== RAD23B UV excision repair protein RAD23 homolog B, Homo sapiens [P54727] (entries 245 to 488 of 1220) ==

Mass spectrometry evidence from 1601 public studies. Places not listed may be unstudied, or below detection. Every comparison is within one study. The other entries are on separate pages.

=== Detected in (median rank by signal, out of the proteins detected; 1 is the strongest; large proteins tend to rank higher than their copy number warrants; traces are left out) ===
SW620 cells  rank 570 of 5000 (6 studies, 400 to 2500)
subcutaneous adipose tissue  rank 440 of 3100 (4 studies, 340 to 570)
LPS141 cells  rank 650 of 6600 (1 study)
tumor interstitial fluid  rank 300 of 1400 (2 studies, 270 to 320)
monocytes  rank 430 of 2900 (4 studies, 380 to 1000)
OCI-Ly1 cells  rank 720 of 7900 (1 study)
outer foreskin  rank 200 of 600 (1 study)
SaOS-2 cells  rank 590 of 5400 (2 studies, 450 to 740)
iPS cells  rank 470 of 3400 (5 studies, 380 to 500)
BEAS-2B cells  rank 410 of 2500 (3 studies, 320 to 870)
A549 cells  rank 640 of 6200 (30 studies, middle half 500 to 880)
glomeruli  rank 500 of 3800 (2 studies, 470 to 540)
hTERT RPE-1 cells  rank 680 of 7100 (3 studies, 600 to 1800)
aortic endothelial cells  rank 640 of 6100 (2 studies, 620 to 650)
OE33 cells  rank 550 of 4600 (2 studies, 400 to 690)
inner foreskin  rank 200 of 580 (1 study)
PL45 cells  rank 410 of 2500 (1 study)
prostate cancer cells  rank 550 of 4500 (4 studies, 150 to 780)
ventricular zone  rank 410 of 2600 (1 study)
pancreatic neuroendocrine neoplasm  rank 680 of 7000 (1 study)
HUVEC  rank 640 of 6000 (7 studies, 480 to 1300)
MM6 cells  rank 630 of 5900 (1 study)
exocrine pancreas  rank 630 of 5800 (2 studies, 580 to 670)
T cells  rank 500 of 3700 (7 studies, 420 to 3000)
blastocyst  rank 630 of 5800 (1 study)
JHOC-5 cells  rank 680 of 6900 (2 studies, 560 to 800)
HMEC-1 cells  rank 480 of 3300 (1 study)
DLD-1 cells  rank 510 of 3800 (9 studies, middle half 340 to 970)
Ewing sarcoma xenograft tumors (Homo sapiens with Mus musculus)  rank 620 of 5600 (1 study)
mesangial cells  rank 690 of 6800 (1 study)
AC16 cells (Homo sapiens with Severe acute respiratory syndrome coronavirus 2)  rank 550 of 4400 (1 study)
lentoid bodies  rank 780 of 8700 (1 study)
MCF7 and T47D cells  rank 720 of 7400 (1 study)
MCF10A cells  rank 490 of 3400 (11 studies, middle half 430 to 630)
KMS-34 cells  rank 570 of 4700 (1 study)
pleura  rank 620 of 5500 (1 study)
NB1 cells  rank 770 of 8300 (2 studies, 360 to 1200)
OV81.2 cells  rank 710 of 7200 (1 study)
adipose-derived stem cells  rank 470 of 3100 (1 study)
induced pluripotent stem cells  rank 700 of 7000 (20 studies, middle half 500 to 1200)
ES-2 cells  rank 580 of 4800 (1 study)
293T cells  rank 620 of 5400 (2 studies, 600 to 640)
cancer cell lines  rank 700 of 6900 (2 studies, 600 to 810)
IGROV1 cells  rank 610 of 5200 (1 study)
HMy2.C1R cells  rank 740 of 7700 (1 study)
cultured cancer cells  rank 780 of 8300 (1 study)
LOUCY cells  rank 520 of 3600 (1 study)
HEK293 cells  rank 620 of 5300 (52 studies, middle half 420 to 850)
SIG-M5 cells  rank 660 of 5800 (1 study)
HAP1 cells  rank 720 of 7100 (11 studies, middle half 540 to 980)
hepatic stellate cells  rank 690 of 6400 (1 study)
double-positive cells  rank 650 of 5800 (1 study)
Tig120 fibroblasts  rank 500 of 3500 (1 study)
valve interstitial cells  rank 750 of 7600 (1 study)
MIA PaCa-2 cells  rank 610 of 5100 (13 studies, middle half 460 to 920)
pheochromocytoma cells  rank 520 of 3600 (1 study)
breast cell lines  rank 420 of 2300 (1 study)
Huh7 cells (Homo sapiens with Poliovirus)  rank 360 of 1800 (1 study)
ARPE-19 cells  rank 700 of 6600 (2 studies, 370 to 1000)
diffuse intrinsic pontine glioma cells  rank 440 of 2600 (1 study)
BT-474 cells  rank 660 of 5800 (4 studies, 270 to 1100)
tumor  rank 680 of 6200 (1 study)
2102Ep cells  rank 490 of 3200 (1 study)
HaCaT cells  rank 420 of 2300 (10 studies, middle half 350 to 600)
foreskin fibroblasts  rank 480 of 3000 (3 studies, 360 to 950)
2-cell embryo  rank 680 of 6100 (1 study)
Huh1 cells  rank 670 of 5900 (2 studies, 560 to 780)
WaGa cells (Homo sapiens with Merkel cell polyomavirus)  rank 560 of 4200 (1 study)
monocyte-derived mature dendritic cells  rank 550 of 3900 (1 study)
HEL cells  rank 650 of 5500 (1 study)
placenta  rank 350 of 1600 (3 studies, 260 to 580)
SUM159PT cells  rank 660 of 5600 (6 studies, 410 to 2200)
SW48 cells  rank 520 of 3400 (1 study)
SK-OV-3 cells  rank 560 of 3900 (5 studies, 150 to 2100)
exocrine pancreas parenchyma  rank 440 of 2500 (1 study)
testicular peritubular cells  rank 300 of 1200 (1 study)
CD3+ T cells  rank 500 of 3100 (1 study)
HFF-1 cells  rank 610 of 4700 (4 studies, 210 to 1000)
MV4-11 cells  rank 710 of 6300 (6 studies, 500 to 940)
Hs 766T cells  rank 440 of 2400 (2 studies, 430 to 450)
hippocampal graft (Homo sapiens with Mus musculus)  rank 780 of 7600 (1 study)
dermal microvascular endothelial cells  rank 740 of 6700 (2 studies, 540 to 930)
reticulocytes  rank 310 of 1200 (1 study)
articular chondrocytes  rank 570 of 4000 (2 studies, 410 to 720)
U1 cells (Homo sapiens with Human immunodeficiency virus 1)  rank 730 of 6400 (1 study)
MOLM-13 cells  rank 630 of 4800 (4 studies, 560 to 1100)
IMR-90 cells  rank 780 of 7500 (1 study)
A-498 cells  rank 660 of 5300 (2 studies, 570 to 760)
mature monocyte-derived dendritic cells  rank 560 of 3800 (1 study)
U2OS cells  rank 640 of 5000 (19 studies, middle half 480 to 850)
platelets  rank 520 of 3300 (6 studies, 380 to 970)
patient-derived glioblastoma cells  rank 580 of 4100 (1 study)
leukemic stem/progenitor cells  rank 810 of 7800 (1 study)
monocyte-derived mature dendritic cells (Homo sapiens with Human alphaherpesvirus 1)  rank 570 of 3900 (1 study)
OPM-2 cells  rank 820 of 8100 (1 study)
SUP-T1 cells  rank 480 of 2700 (2 studies, 340 to 610)
astrocytes (Homo sapiens with Severe acute respiratory syndrome coronavirus 2)  rank 680 of 5600 (1 study)
SCC-25 cells  rank 520 of 3300 (1 study)
AGS cells  rank 670 of 5300 (3 studies, 590 to 810)
epidermis  rank 420 of 2100 (4 studies, 140 to 860)
pancreatic islets  rank 700 of 5800 (2 studies, 660 to 750)
A549 cells (Homo sapiens with Influenza B virus)  rank 680 of 5300 (1 study)
LM2 cells  rank 800 of 7400 (1 study)
neurons  rank 700 of 5800 (1 study)
NALM-6 cells  rank 840 of 8100 (1 study)
head and neck squamous cell carcinoma tumor  rank 890 of 9200 (1 study)
chorionic villus  rank 240 of 680 (1 study)
PL-21 cells  rank 710 of 5700 (1 study)
bronchial epithelial cells (Homo sapiens with Severe acute respiratory syndrome coronavirus 2)  rank 680 of 5400 (1 study)
EOL-1 cells  rank 720 of 5900 (1 study)
SeAx cells  rank 550 of 3500 (1 study)
SK-N-SH cells (Homo sapiens with Japanese encephalitis virus)  rank 530 of 3200 (1 study)
skeletal muscle myotubes  rank 550 of 3400 (2 studies, 250 to 850)
CD4+CCR6+ T cells  rank 660 of 5000 (1 study)
BT-20 cells  rank 730 of 6000 (2 studies, 500 to 960)
RPMI-8226 cells  rank 660 of 4900 (3 studies, 510 to 680)
colon mucosa  rank 580 of 3700 (4 studies, 370 to 650)
mature monocyte-derived dendritic cells (Homo sapiens with human herpesvirus 1)  rank 580 of 3800 (1 study)
H4 neuroglioma cells  rank 550 of 3500 (1 study)
brain microvascular endothelial cells  rank 660 of 4900 (5 studies, 480 to 680)
MDA-MB-231 cells  rank 610 of 4200 (39 studies, middle half 480 to 960)
dermal lymphatic endothelial cells  rank 640 of 4600 (1 study)
Ramos cells  rank 630 of 4500 (5 studies, 430 to 870)
SU.86.86 cells  rank 840 of 7900 (1 study)
intestinal organoid monolayers (Homo sapiens with microbial community)  rank 750 of 6300 (1 study)
SW1463 cells  rank 880 of 8600 (1 study)
Calu-3 cells (Homo sapiens with Severe acute respiratory syndrome coronavirus 2)  rank 810 of 7400 (4 studies, 530 to 2000)
A549 cells (Homo sapiens with Severe acute respiratory syndrome coronavirus 2)  rank 600 of 4100 (4 studies, 450 to 670)
dermal interstitial fluid  rank 340 of 1300 (1 study)
chronic lymphocytic leukemia cells  rank 590 of 3800 (3 studies, 420 to 720)
thyroid gland  rank 600 of 4000 (3 studies, 480 to 600)
pericytes  rank 770 of 6500 (1 study)
SK-N-SH cells  rank 550 of 3300 (1 study)
melanoma tumor  rank 500 of 2700 (1 study)
iPSC-derived retinal pigment epithelium  rank 830 of 7600 (1 study)
Huh7 cells (Homo sapiens with Dengue virus)  rank 410 of 1800 (1 study)
Patu-T cells  rank 500 of 2800 (1 study)
enteroids  rank 760 of 6300 (1 study)
frontal lobe  rank 520 of 3000 (1 study)
KURAMOCHI cells  rank 690 of 5100 (1 study)
PC-3 cells  rank 700 of 5200 (9 studies, middle half 590 to 770)
coronary artery endothelial cells  rank 600 of 3900 (4 studies, 380 to 930)
SiHa cells (Homo sapiens with Human papillomavirus type 16)  rank 610 of 3900 (1 study)
Flp-In 293 cells  rank 850 of 7700 (1 study)
bronchial epithelial cells (Homo sapiens with Severe acute respiratory syndrome-related coronavirus)  rank 720 of 5400 (1 study)
kidney organoids  rank 600 of 3800 (2 studies, 510 to 700)
memory T cells  rank 730 of 5500 (1 study)
CD8+ T cell clones  rank 520 of 2800 (1 study)
HPAC cells  rank 480 of 2400 (3 studies, 460 to 590)
HPNE cells  rank 690 of 4900 (1 study)
SK-MEL-28 cells  rank 820 of 7000 (2 studies, 610 to 1000)
colon  rank 650 of 4300 (8 studies, middle half 580 to 730)
Huh7 cells (Homo sapiens with Zika virus)  rank 420 of 1800 (1 study)
astrocytes  rank 620 of 4000 (3 studies, 420 to 960)
SNU-C5 cells  rank 880 of 8000 (1 study)
MOLT-16 cells  rank 570 of 3400 (1 study)
WM-266-4 cells  rank 490 of 2500 (1 study)
IMR-32 cells  rank 560 of 3200 (1 study)
oral squamous cell carcinoma tissue  rank 410 of 1700 (1 study)
keratinocytes  rank 640 of 4100 (6 studies, 440 to 2400)
HFFF-TERT fibroblasts (Homo sapiens with Vaccinia virus)  rank 830 of 6900 (2 studies, 610 to 1100)
nasal mucosa  rank 490 of 2400 (2 studies, 430 to 550)
H1944 cells  rank 520 of 2700 (1 study)
honeycomb cyst airway  rank 600 of 3500 (1 study)
transplanted colon organoids  rank 690 of 4700 (1 study)
RPE1 cells  rank 620 of 3800 (4 studies, 390 to 700)
liver spheroids  rank 620 of 3700 (2 studies, 600 to 640)
skeletal muscle fibers  rank 450 of 2000 (6 studies, 58 to 670)
SK-N-SH cells (Homo sapiens with West Nile virus)  rank 580 of 3200 (1 study)
astrocytes (Homo sapiens with Human immunodeficiency virus 1 with Severe acute respiratory syndrome coronavirus 2)  rank 760 of 5600 (1 study)
visceral adipose tissue  rank 480 of 2300 (3 studies, 340 to 630)
ReN-derived astrocytes  rank 490 of 2300 (1 study)
UMRC-2 cells  rank 500 of 2400 (1 study)
SNU-C5 cells (Homo sapiens with Escherichia coli)  rank 980 of 9100 (1 study)
A549 cells (Homo sapiens with Human adenovirus C serotype 5)  rank 770 of 5600 (1 study)
germinal vesicle oocytes  rank 800 of 6000 (1 study)
H1688 cells  rank 480 of 2200 (1 study)
medulla-derived Silk-Ovarioids  rank 250 of 580 (1 study)
monocyte-derived dendritic cells  rank 470 of 2100 (1 study)
A549-ACE2 cells  rank 780 of 5700 (3 studies, 610 to 1400)
JSQ-3 cells  rank 590 of 3300 (1 study)
Capan-2 cells  rank 510 of 2400 (3 studies, 490 to 720)
hippocampus  rank 670 of 4100 (4 studies, 510 to 920)
blood serum  rank 380 of 1300 (1 study)
iPSC-derived cardiomyocytes  rank 710 of 4600 (8 studies, middle half 530 to 1000)
HFFF-TERT fibroblasts  rank 860 of 6900 (2 studies, 600 to 1100)
interventricular septum  rank 770 of 5400 (1 study)
Panc-1 cells  rank 780 of 5600 (8 studies, middle half 560 to 1200)
HFF-1 cells (Homo sapiens with Human betaherpesvirus 5)  rank 740 of 5100 (1 study)
ileum  rank 620 of 3500 (1 study)
KGN cells  rank 670 of 4100 (3 studies, 520 to 750)
Jurkat cells  rank 810 of 5900 (18 studies, middle half 670 to 1000)
cerebral organoids  rank 770 of 5400 (9 studies, middle half 510 to 860)
fibroblasts  rank 800 of 5700 (6 studies, 230 to 2100)
pancreatic cancer cell lines  rank 630 of 3500 (1 study)
breast tumor  rank 600 of 3200 (9 studies, middle half 580 to 700)
THP-1 macrophages  rank 740 of 4800 (9 studies, middle half 640 to 960)
SUIT-2 cells  rank 510 of 2300 (2 studies, 490 to 530)
lung tumor  rank 740 of 4700 (5 studies, 490 to 1200)
LS174T cells  rank 740 of 4700 (2 studies, 460 to 1000)
duodenum  rank 410 of 1500 (1 study)
teratoma  rank 630 of 3400 (1 study)
SW1990 cells  rank 900 of 7000 (1 study)
NCI-H1568 cells  rank 910 of 7200 (1 study)
air-liquid interface bronchial epithelial cultures (Homo sapiens with Rhinovirus C)  rank 470 of 1900 (1 study)
HL-60 cells  rank 730 of 4600 (6 studies, 520 to 1200)
RKO cells  rank 780 of 5200 (9 studies, middle half 390 to 880)
mesenchymal stem cells  rank 750 of 4800 (4 studies, 540 to 1500)
NBL-S cells  rank 670 of 3900 (1 study)
MOLT-4 cells  rank 810 of 5600 (2 studies, 490 to 1100)
cortex-derived Silk-Ovarioids  rank 260 of 580 (1 study)
menstrual blood-derived mesenchymal stem cells  rank 390 of 1300 (1 study)
786-O cells  rank 470 of 1900 (2 studies, 450 to 500)
HPB-ALL cells  rank 620 of 3200 (1 study)
umbilical vein endothelial cells  rank 700 of 4100 (6 studies, 480 to 800)
bone marrow  rank 680 of 3800 (2 studies, 480 to 870)
granulosa cells  rank 690 of 4000 (4 studies, 500 to 890)
LM3 cells  rank 800 of 5300 (1 study)
tear fluid  rank 570 of 2700 (6 studies, 360 to 810)
HPAF-II cells  rank 680 of 3800 (2 studies, 660 to 700)
synovial membrane  rank 920 of 7000 (1 study)
SET-2 cells  rank 850 of 5900 (1 study)
liver  rank 750 of 4700 (21 studies, middle half 660 to 1000)
iPSC-derived astrocytes  rank 910 of 6800 (4 studies, 740 to 2700)
pancreatic duct-like organoids  rank 800 of 5200 (2 studies, 680 to 910)
HEL92.1.7 cells  rank 850 of 5800 (1 study)
cortical organoids  rank 770 of 4800 (5 studies, 270 to 920)
HPDE cells  rank 560 of 2500 (1 study)
meibomian gland carcinoma cells  rank 680 of 3800 (1 study)
ocular surface  rank 450 of 1600 (1 study)
endometrium  rank 700 of 4000 (1 study)
A549-ACE2 cells (Homo sapiens with Severe acute respiratory syndrome-related coronavirus)  rank 840 of 5700 (1 study)
ovarian carcinoma  rank 740 of 4400 (1 study)
iPSC-derived neuronal cells  rank 980 of 7600 (1 study)
lung  rank 640 of 3200 (10 studies, middle half 510 to 760)
SNU-475 cells  rank 360 of 1000 (1 study)
colorectal tumor  rank 710 of 4000 (5 studies, 630 to 1300)
OKF6/TERT1 cells  rank 720 of 4100 (1 study)
hepatocytes  rank 670 of 3500 (7 studies, 320 to 920)
triple-negative breast cancer cells  rank 540 of 2300 (1 study)
aortic valve  rank 700 of 3800 (1 study)
trophectoderm-like cells  rank 1100 of 8600 (1 study)
pancreatic tumor  rank 810 of 5100 (4 studies, 420 to 930)
pancreatic stellate cells  rank 600 of 2800 (2 studies, 440 to 750)